**Chaetomium thermophilum CTHT_0015340 – 40S ribosomal protein S25**

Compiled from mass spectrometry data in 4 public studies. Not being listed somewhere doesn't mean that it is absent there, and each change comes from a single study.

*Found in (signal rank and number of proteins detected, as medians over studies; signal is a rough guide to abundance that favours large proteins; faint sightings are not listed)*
- cultured cells; no. 84 of 5000 (1 study)
- mycelium; no. 1400 of 3700 (1 study)

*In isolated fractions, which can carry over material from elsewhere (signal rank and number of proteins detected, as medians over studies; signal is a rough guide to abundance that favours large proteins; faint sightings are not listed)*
- cultured cells, high-molecular-weight SEC fractions; no. 110 of 3000 (1 study)

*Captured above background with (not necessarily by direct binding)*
- IgG-Sepharose TAP pull-outs from mycelium of Chaetomium thermophilum; Naa15 pull-down vs untagged wild-type control: 2.1× (n=3)